**BCL2/adenovirus E1B 19 kDa protein-interacting protein 3-like (Bnip3l) in Mus musculus [Q9Z2F7]**

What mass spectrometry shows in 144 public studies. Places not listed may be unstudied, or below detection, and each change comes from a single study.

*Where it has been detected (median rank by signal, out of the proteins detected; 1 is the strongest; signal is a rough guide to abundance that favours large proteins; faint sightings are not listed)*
  femur	rank 970 of 6200 (1 study)
  reticulocytes	rank 730 of 2000 (1 study)
  pelvis	rank 1300 of 6100 (1 study)
  forearm bone	rank 1400 of 6400 (1 study)
  oocytes	rank 1200 of 3600 (4 studies, 600 to 1700)
  full-grown oocytes	rank 900 of 2200 (1 study)
  hepatocytes	rank 1600 of 6600 (3 studies, 1300 to 4500)
  gonadal adipose tissue	rank 2200 of 6400 (1 study)
  cardiac outflow tract	rank 2200 of 6200 (1 study)
  calvaria	rank 1900 of 4600 (1 study)
  morula	rank 1900 of 4300 (2 studies, 1700 to 2000)
  liver-recruited macrophages	rank 2000 of 4600 (1 study)
  podocytes	rank 2600 of 7400 (1 study)
  blastocyst	rank 2200 of 5100 (2 studies, 1700 to 2800)
  lung	rank 2600 of 7000 (5 studies, 1700 to 6100)
  brown adipose tissue	rank 2400 of 5200 (2 studies, 2200 to 2600)
  cerebral microvessels	rank 1600 of 2300 (1 study)
  cortex	rank 2900 of 6700 (1 study)
  cortical thymic epithelial cells	rank 1900 of 2900 (1 study)
  cerebellum	rank 2800 of 6500 (2 studies, 1700 to 4000)
  oocytes and preimplantation embryos	rank 1800 of 2600 (1 study)
  striatum	rank 3200 of 7800 (3 studies, 2600 to 5000)
  IMG microglial cells	rank 3200 of 7700 (2 studies, 2800 to 3600)
  pancreatic cancer cells	rank 3200 of 7100 (1 study)
  cerebral cortex	rank 3200 of 7000 (3 studies, 1400 to 4100)
  embryonic stem cells	rank 3200 of 6800 (3 studies, 870 to 4700)
  astrocytes	rank 3100 of 6200 (1 study)
  spinal cord macrophages	rank 3600 of 8400 (1 study)
  subcutaneous white adipose tissue	rank 3500 of 7100 (2 studies, 2500 to 4600)
  brain	rank 3600 of 7200 (12 studies, middle half 2800 to 4600)
  spinal cord stem cell cultures	rank 3700 of 7700 (1 study)
  spleen	rank 3700 of 7800 (4 studies, 2700 to 4000)
  stomach	rank 3600 of 7100 (1 study)
  retina	rank 3700 of 7700 (1 study)
  ML-1 cells	rank 3600 of 7000 (1 study)
  hypothalamus	rank 3600 of 6700 (4 studies, 3100 to 3800)
  microglia	rank 3700 of 7000 (5 studies, 2200 to 5500)
  peritoneal exudate cells	rank 3100 of 4700 (1 study)
  aorta	rank 3100 of 4800 (1 study)
  Hepa 1-6 cells	rank 4000 of 7800 (1 study)
  MII oocytes	rank 3300 of 5200 (2 studies)
  liver	rank 3700 of 6400 (24 studies, middle half 3300 to 4100)
  hippocampal neurons	rank 4100 of 8000 (1 study)
  peritoneal macrophages	rank 3800 of 6800 (1 study)
  bone marrow	rank 4100 of 7600 (2 studies, 2600 to 5500)
  hippocampus	rank 3800 of 6700 (7 studies, 2900 to 4500)
  heart	rank 3500 of 5600 (2 studies, 3100 to 3900)
  embryonic fibroblasts	rank 4300 of 7600 (6 studies, 2200 to 5700)
  C2C12 cells	rank 4200 of 7200 (1 study)
  immortalized bone marrow-derived macrophages	rank 3900 of 6300 (1 study)
  BV-2 cells	rank 4200 of 7100 (2 studies, 4000 to 4400)
  Th17 cells	rank 3900 of 6000 (1 study)
  glomeruli	rank 5000 of 9700 (1 study)
  kidney	rank 4300 of 7000 (6 studies, 3500 to 7200)
  ovary	rank 4500 of 7900 (1 study)
  prefrontal cortex	rank 4000 of 6200 (1 study)
  large intestine	rank 4400 of 7300 (1 study)
  gonadal white adipocytes	rank 4500 of 7600 (1 study)
  CD8+ T cells	rank 4500 of 7400 (2 studies, 3900 to 5100)
  bone marrow-derived macrophages	rank 4500 of 7200 (2 studies, 3400 to 5600)
  RAW264.7 cells	rank 4200 of 6200 (1 study)
  epididymal white adipose tissue	rank 4200 of 6200 (3 studies, 3300 to 4300)
  cortical neurons	rank 4500 of 6900 (3 studies, 2700 to 5300)
  posterior presomitic mesoderm	rank 4700 of 7400 (1 study)
  kidney tubules	rank 4500 of 6600 (1 study)
  cultured microglia	rank 4800 of 7000 (1 study)
  primary neurons	rank 5900 of 9200 (1 study)
  hepatoma cells	rank 6000 of 8600 (1 study)

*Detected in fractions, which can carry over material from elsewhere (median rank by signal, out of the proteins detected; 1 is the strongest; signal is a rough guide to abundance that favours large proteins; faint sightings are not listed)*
  bone marrow, membranes	rank 1900 of 8900 (1 study)

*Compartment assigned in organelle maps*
  mitochondrion	cortical neurons, liver

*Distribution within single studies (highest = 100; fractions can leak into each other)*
  blastocyst 100, morula 93, 8-cell embryo 67, 4-cell embryo 44, down to late 1-cell embryo 25
  microglia 100, BV-2 cells 72, cultured microglia 43
  brain 100, gonadal adipose tissue 84, subcutaneous white adipose tissue 76, lung 72, down to liver 31
  fractions of 4T1 cells: 2800 g pellet 100, motile vesicles 57, blebbisomes 48, large extracellular vesicles 19, down to small extracellular vesicles 7

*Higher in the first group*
  mouse oocytes and preimplantation embryos | 8-cell embryo vs 4-cell embryo | 1.5x (n=3)
  B cells purified from lymph nodes of adult C57BL/6 mice | anti-CD40 (40 h) vs naive | 2.2x (n=3)
  B cells purified from lymph nodes of adult C57BL/6 mice | anti-CD40 + IL-4 (40 h) vs naive | 3x (n=3)
  B cells purified from lymph nodes of adult C57BL/6 mice | anti-IgM (40 h) vs naive | 3.9x (n=3)
  B cells purified from lymph nodes of adult C57BL/6 mice | anti-IgM + anti-CD40 (40 h) vs naive | 4.3x (n=3); this study has 2 more such comparisons
  CD8+ T cells from wild-type mice | Foxk1 knockout vs wild type, CD3/CD28 stimulation for 24 h | 1.8x (n=4)
  EpCAM+ colonic epithelial cells sorted from distal colon of C57BL/6 mice | C. rodentium-attached vs non-attached cells, CRM12 infection at 6 dpi | 1.3x (n=3)
  mouse EPP2 pancreatic cancer cells with doxycycline-induced Cas9 | 50 nM rapamycin (40 h) vs DMSO in Elp3 knockout cells | 1.7x (n=5)
  mouse embryonic stem cell-derived gastruloids | 48 h vs 0 h | 1.7x (n=3)
  mouse HL-1 cardiomyocyte cells | hypoxia (10% O2) 48 h vs normoxia | 2.2x (n=3)
  neutrophils differentiated from mouse Hoxb8 cells for 4 days vs mouse Hoxb8 cell-derived progenitors, before differentiation | day 4 neutrophils vs day 0 progenitors, control cells | 2.5x (n=3)
  oocytes isolated from mouse ovaries | postnatal day 15 vs day 10 | 1.5x (n=6)
  pancreatic islets of female mice | beta-cell Vps41 knockout vs floxed control | 2.4x (n=3)
  sorted blood reticulocytes of mice | Ube2h conditional knockout (Vav1-Cre) vs wild type | 1.3x (n=3)
  subcutaneous white adipose tissue of male C57BL/6J mice | cold (5 °C) vs thermoneutral (30 °C), 3 weeks | 1.6x (n=5)

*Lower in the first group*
  CD19+ B cells sorted from lymph nodes of adult C57BL/6 mice | LPS and IL-4 (24 h) vs naive | 2.1x (n=3)
  blastocysts from C57BL/6J female x PWK/PhJ male mice, cultured in vitro from 8-cell embryos vs full-grown oocytes of C57BL/6J female mice | blastocyst vs full-grown oocyte | 6.7x (n=2)
  primary CD4+ T cells from mice transduced with an empty vector | CD3/CD28 activation for 24 h vs non-stimulated, empty vector | 2x (n=4)
  activated OT-1 CD8 T cells expanded in culture from mouse lymph nodes, fixed and sorted by cell cycle phase | late G1 (high phospho-Rb) vs G0/early G1 (low phospho-Rb) | 1.6x (n=3)
  mouse embryonic fibroblasts and early iPSC colonies during reprogramming with Yamanaka factors | day 3 vs day 0 of reprogramming, CYLD-deficient | 2x (n=3)
  immortalized adult-derived mouse microglial (IMG) cells | Kdm5b knockout pool vs wild type, both with 50 mM ethanol for 24 h | 1.6x (n=3)
  liver of adult male CD2F1 mice | C26 tumour-bearing cachexia vs PBS control, both vehicle-treated | 1.7x (n=4)
  quiescent primary lung fibroblasts from mice, grown to confluence in culture | 32 °C vs 37 °C, both in 350 mOsm/l medium | 1.3x (n=2)
  oocytes isolated from mouse ovaries | postnatal day 5 vs day 2 | 2x (n=6)
  RAW264.7-Dox-Cas9 mouse macrophage cells with Cas9 induced by doxycycline | LPS vs untreated, in ROSA control knockout cells | 1.5x (n=3)
  back skin of adult mice | zileuton vs vehicle gel, both with imiquimod | 1.7x (n=6)
  back skin of adult mice | cligosiban vs vehicle gel, both with imiquimod | 1.6x (n=6)
  sorted male germ cells from mouse testis | early diplotene vs late pachytene spermatocytes | quantified only in Late pachytene (n=3)
  spleen of C57BL/6J mice | 4 weeks vs 1 week of age | 1.7x (n=10)
  spleen of C57BL/6J mice | 8 weeks vs 4 weeks of age | 1.5x (n=10)

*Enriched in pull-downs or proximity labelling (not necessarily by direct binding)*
  TurboID streptavidin pull-downs from mouse embryonic fibroblast cells | TurboID pull-down vs general negative control | 2.5x (n=5)

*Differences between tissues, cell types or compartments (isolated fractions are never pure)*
  extracellular vesicles from mouse 4T1 breast cancer cells | MoVes vs small EVs | 9.5x higher (n=3)
  extracellular vesicles from mouse 4T1 breast cancer cells | MoVes vs large EVs | 2.6x higher (n=3)
  Mus musculus synaptic membranes | cerebellum vs hippocampus, males | 2.6x lower (n=4)
  Mus musculus | pDC vs cDC2 | 2.5x higher (n=4)

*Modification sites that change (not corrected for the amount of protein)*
  S116 and/or S117 and/or S119 phosphorylation (Q9Z2F7): quiescent primary lung fibroblasts from mice, grown to confluence in culture | 32 °C vs 37 °C, both in 350 mOsm/l medium | 1.6x lower (n=2)
  S117 phosphorylation (Q9Z2F7): mouse Ba/F3 pro-B cells expressing JAK2 | JAK2 V617F vs wild-type JAK2, both untreated | 2x higher (n=4)
  S119 phosphorylation (Q9Z2F7): mouse 3T3-L1 adipocytes differentiated in culture | chronic insulin vs untreated, both insulin-stimulated | 2.1x higher (n=4)
  S119 phosphorylation (Q9Z2F7): mouse 3T3-L1 adipocytes differentiated in culture | dexamethasone vs untreated, both insulin-stimulated | 1.6x higher (n=4)
  S119 phosphorylation (Q9Z2F7): cortex of 4-6 week-old mice | TrkC D240A;D242A knock-in vs wild type | 1.6x lower (n=4)
  S119 phosphorylation (Q9Z2F7): ULK1/ULK2 double knockout mouse embryonic fibroblasts | human ULK1 re-expression vs vector control, both starved in HBSS | 2.2x lower (n=5)
  S119 phosphorylation (Q9Z2F7): liver of adult male fasted mice with inducible hepatocyte-specific Lkb1 deletion or Cre-negative Lkb1 flox littermate controls | hepatocyte Lkb1 knockout vs wild type, fasted | 3x lower (n=4)
  S136 phosphorylation (Q9Z2F7): ULK1/ULK2 double knockout mouse embryonic fibroblasts | human ULK1 re-expression vs vector control, both starved in HBSS | 2.5x higher (n=5)
  S165 phosphorylation (Q9Z2F7): 3T3-L1 adipocytes differentiated in culture from fibroblasts | insulin stimulation vs no insulin, both untreated | 3.2x higher (n=4)
  S165 phosphorylation (Q9Z2F7): mouse 3T3-L1 adipocytes differentiated in culture | insulin (100 nM, 10 min) vs no insulin, in control cells | 5.8x higher (n=6)
  S165 phosphorylation (Q9Z2F7): mouse 3T3-L1 adipocytes differentiated in culture | insulin (100 nM, 10 min) vs no insulin, in TNF-treated cells | 3.4x higher (n=4)
  S165 phosphorylation (Q9Z2F7): mouse 3T3-L1 adipocytes differentiated in culture | insulin (100 nM, 10 min) vs no insulin, in MPQ-treated cells | 6.2x higher (n=4)
  S165 phosphorylation (Q9Z2F7): mouse 3T3-L1 adipocytes differentiated in culture | insulin (100 nM, 10 min) vs no insulin, in antimycin A-treated cells | 4x higher (n=4); this study has 2 more such comparisons
  S165 phosphorylation (Q9Z2F7): quiescent primary lung fibroblasts from mice, grown to confluence in culture | 32 °C vs 37 °C, both in 350 mOsm/l medium | 2.1x lower (n=2)
  S167 phosphorylation (Q9Z2F7): cortex of 4-6 week-old mice | TrkC D240A;D242A knock-in vs wild type | 1.6x lower (n=4)
  S167 phosphorylation (Q9Z2F7): ULK1/ULK2 double knockout mouse embryonic fibroblasts | human ULK1 re-expression vs vector control, both starved in HBSS | 3.1x higher (n=5)
  S167 phosphorylation (Q9Z2F7): quiescent primary lung fibroblasts from mice, grown to confluence in culture | 32 °C vs 37 °C, both in 350 mOsm/l medium | 2.5x lower (n=2)
  S167 phosphorylation (Q9Z2F7): mouse NMuMG mammary epithelial cells stably expressing the indicated construct | Fgfr2 lacking exon 18 vs full-length Fgfr2 | 1.6x higher (n=4)
  S61 phosphorylation (Q9Z2F7): mouse 3T3-L1 adipocytes differentiated in culture | dexamethasone vs untreated, both insulin-stimulated | 2.6x higher (n=4)
  S61 phosphorylation (Q9Z2F7): mouse 3T3-L1 adipocytes differentiated in culture | antimycin A vs untreated, both insulin-stimulated | 2.4x higher (n=4)
  S61 phosphorylation (Q9Z2F7): mouse 3T3-L1 adipocytes differentiated in culture | dexamethasone vs untreated, both unstimulated | 1.9x higher (n=4)
  S61 phosphorylation (Q9Z2F7): mouse NMuMG mammary epithelial cells stably expressing the indicated construct | Fgfr2 lacking exon 18 overexpression vs GFP | 2.4x lower (n=4)
  S61 phosphorylation (Q9Z2F7): mouse NMuMG mammary epithelial cells stably expressing the indicated construct | Fgfr2 lacking exon 18 vs full-length Fgfr2 | 3.4x lower (n=4)
  S62 phosphorylation (Q9Z2F7): mouse 3T3-L1 adipocytes differentiated in culture | antimycin A vs untreated, both unstimulated | 2.2x higher (n=4)
  S63 phosphorylation (Q9Z2F7): mouse 3T3-L1 adipocytes differentiated in culture | insulin (100 nM, 10 min) vs no insulin, in antimycin A-treated cells | 16x lower (n=4)
  S64 phosphorylation (Q9Z2F7): mouse 3T3-L1 adipocytes differentiated in culture | dexamethasone vs untreated, both insulin-stimulated | 2.7x higher (n=4)
  S64 phosphorylation (Q9Z2F7): mouse 3T3-L1 adipocytes differentiated in culture | antimycin A vs untreated, both insulin-stimulated | 2.4x higher (n=4)
  S64 phosphorylation (Q9Z2F7): liver of mice | long-acting glucagon analogue vs vehicle, chow diet | 1.6x lower (n=4)
  S64 phosphorylation (Q9Z2F7): mouse NMuMG mammary epithelial cells stably expressing the indicated construct | Fgfr2 lacking exon 18 overexpression vs GFP | 2.8x lower (n=4)
  S64 phosphorylation (Q9Z2F7): mouse NMuMG mammary epithelial cells stably expressing the indicated construct | Fgfr2 lacking exon 18 vs full-length Fgfr2 | 2.7x lower (n=4)
  S81 phosphorylation (Q9Z2F7): mouse 3T3-L1 adipocytes differentiated in culture | dexamethasone vs untreated, both insulin-stimulated | 2x higher (n=4)
  S85 phosphorylation (Q9Z2F7): mouse 3T3-L1 adipocytes differentiated in culture | chronic insulin vs untreated, both insulin-stimulated | 2.7x higher (n=4)
  S86 phosphorylation (Q9Z2F7): mouse 3T3-L1 adipocytes differentiated in culture | chronic insulin vs untreated, both insulin-stimulated | 2.7x higher (n=4)
  S94 phosphorylation (Q9Z2F7): mouse 3T3-L1 adipocytes differentiated in culture | insulin (100 nM, 10 min) vs no insulin, in control cells | 3.3x higher (n=6)
  S94 phosphorylation (Q9Z2F7): mouse 3T3-L1 adipocytes differentiated in culture | insulin (100 nM, 10 min) vs no insulin, in dexamethasone-treated cells | 2.6x higher (n=4)
  S94 phosphorylation (Q9Z2F7): mouse 3T3-L1 adipocytes differentiated in culture | insulin (100 nM, 10 min) vs no insulin, in MPQ-treated cells | 5.8x higher (n=4)
  S96 phosphorylation (Q9Z2F7): mouse 3T3-L1 adipocytes differentiated in culture | insulin (100 nM, 10 min) vs no insulin, in antimycin A-treated cells | 7.2x higher (n=4)